# Mus musculus Embryonic polyadenylate-binding protein 2 (Pabpn1l)

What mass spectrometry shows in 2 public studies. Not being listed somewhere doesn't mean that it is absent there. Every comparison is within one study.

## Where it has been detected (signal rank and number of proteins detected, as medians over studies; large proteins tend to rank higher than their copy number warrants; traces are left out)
MII oocytes: rank 2200 of 5200 (2 studies)

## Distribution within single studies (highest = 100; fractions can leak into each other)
MII oocytes 100, blastocyst 41, late 1-cell embryo 34, morula 13

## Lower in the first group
cultured early preimplantation embryos of mice; untreated culture for 12 h vs 0 h: 7.6x (n=2)
mouse oocytes and preimplantation embryos; late 1-cell embryo vs MII oocyte: 2.9x (n=3)